**Zn_dep_PLPC domain-containing protein (GPLD1), Cavia porcellus**

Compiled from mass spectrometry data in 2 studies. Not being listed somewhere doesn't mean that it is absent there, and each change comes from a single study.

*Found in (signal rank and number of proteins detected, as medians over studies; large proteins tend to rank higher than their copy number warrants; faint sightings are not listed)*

  cochlea: #880 of 1300 (1 study)
  choroid: #2600 of 6700 (1 study)
  sclera: #3900 of 6100 (1 study)